Sus scrofa Coatomer subunit beta (COPB1) [D2SW95]

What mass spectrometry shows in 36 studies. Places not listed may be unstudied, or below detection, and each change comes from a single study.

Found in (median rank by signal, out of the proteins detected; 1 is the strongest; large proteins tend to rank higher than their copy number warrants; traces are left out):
- IPEC-J2 cells  #120 of 2000 (1 study)
- pituitary gland  #260 of 6400 (1 study)
- IPEC-J2 cells (Sus scrofa with Salmonella enterica)  #150 of 2100 (1 study)
- endometrium  #270 of 5100 (1 study)
- stomach fundus  #220 of 2400 (1 study)
- granulosa cells  #280 of 3700 (2 studies, 180 to 390)
- adenohypophysis  #240 of 2600 (1 study)
- jejunum (Sus scrofa domesticus with Porcine epidemic diarrhea virus)  #170 of 1300 (1 study)
- pancreas  #400 of 6500 (2 studies, 350 to 440)
- jejunum  #180 of 1300 (1 study)
- anterior pituitary cells  #460 of 6400 (1 study)
- duodenum  #340 of 3500 (1 study)
- pancreatic ductal organoids  #550 of 8300 (1 study)
- oocytes  #280 of 1700 (1 study)
- ileum  #430 of 3300 (1 study)
- airway leukocytes  #370 of 2400 (1 study)
- mandibular alveolar bone  #160 of 400 (1 study)
- maxillary alveolar bone  #180 of 430 (1 study)
- stomach pylorus  #470 of 3000 (1 study)
- kidney  #510 of 3300 (1 study)
- lung upper lobe  #500 of 2900 (1 study)
- proximal colon  #550 of 3500 (1 study)
- lung lower lobe  #530 of 3200 (1 study)
- jejunum  #570 of 3500 (1 study)
- distal colon  #560 of 3200 (1 study)
- cecum  #630 of 3500 (1 study)
- muscle satellite cells  #570 of 2700 (1 study)
- liver  #720 of 3700 (2 studies, 650 to 790)
- artery  #560 of 2100 (1 study)
- breast  #620 of 2200 (1 study)
- longissimus dorsi muscle  #960 of 5100 (1 study)
- lung  #920 of 4600 (1 study)
- cerebral cortex  #930 of 4600 (1 study)
- peripheral blood mononuclear cells  #770 of 2800 (1 study)
- lung  #970 of 4200 (2 studies, 620 to 1300)
- skeletal muscle  #840 of 2600 (2 studies, 810 to 870)
- small intestine submucosa  #630 of 1300 (1 study)
- vocal fold  #760 of 1600 (1 study)
- liver  #760 of 1500 (1 study)
- caudate nucleus  #1400 of 5100 (1 study)
- skeletal muscle (upper arm)  #810 of 1600 (1 study)
- skeletal muscle (thigh)  #910 of 1700 (1 study)
- left atrium  #1700 of 5200 (1 study)
- heart  #870 of 1400 (1 study)
- right atrium  #1800 of 5200 (1 study)
- right ventricle  #1900 of 5000 (1 study)
- left ventricle  #2200 of 5000 (1 study)
- heart left ventricle  #1900 of 3500 (1 study)

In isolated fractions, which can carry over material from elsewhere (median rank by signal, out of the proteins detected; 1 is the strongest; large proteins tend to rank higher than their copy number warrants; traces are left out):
- artery, decellularized extracellular matrix  #400 of 2400 (1 study)
- gastric parietal cells, tubulovesicles  #480 of 2400 (1 study)
- liver, microsomes  #420 of 1800 (1 study)
- liver, cytosol  #360 of 1300 (1 study)
- kidney, cytosol  #420 of 1600 (1 study)
- liver, microsomes  #450 of 1600 (1 study)
- gastric parietal cells, stimulation-associated vesicles  #560 of 2400 (1 study)

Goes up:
- skeletal muscle of domestic pigs | DMD exon 52 deletion vs wild type, younger than 1 week | 3.3-fold (n=4)
- skeletal muscle (tibialis cranialis) of 3.5-month-old pigs | Duchenne muscular dystrophy model (DMD exon 52 deletion) vs wild type | 1.7-fold (n=3)